**Bos taurus COLEC12 – Collectin-12 [A6QP79]**

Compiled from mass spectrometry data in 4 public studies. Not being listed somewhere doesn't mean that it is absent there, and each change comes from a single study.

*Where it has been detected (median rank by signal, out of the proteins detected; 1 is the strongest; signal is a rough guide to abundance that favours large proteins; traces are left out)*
• arcuate nucleus — #1100 of 4300 (1 study)
• testis — #1700 of 4400 (1 study)
• kidney — #2300 of 5200 (1 study)

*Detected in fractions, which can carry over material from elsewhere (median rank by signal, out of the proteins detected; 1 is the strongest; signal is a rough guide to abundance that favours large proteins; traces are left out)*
• milk, extracellular vesicles — #150 of 490 (1 study)